## H671_4g12038 (Short-chain specific acyl-CoA dehydrogenase), Cricetulus griseus [G3HI59]

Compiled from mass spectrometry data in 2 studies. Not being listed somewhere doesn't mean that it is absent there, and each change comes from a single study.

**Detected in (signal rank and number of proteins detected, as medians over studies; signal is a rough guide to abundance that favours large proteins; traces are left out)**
CHO cells; no. 800 of 1200 (1 study)

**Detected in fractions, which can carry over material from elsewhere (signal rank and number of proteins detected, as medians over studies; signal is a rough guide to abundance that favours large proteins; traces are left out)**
CHO cells, subcellular fractions pooled; no. 970 of 4600 (1 study)

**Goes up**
CHO DP-12 cells in fed-batch suspension culture, day 8; concentrated feed (hyperosmolality) vs control medium addition, day 8: 1.8× (n=4)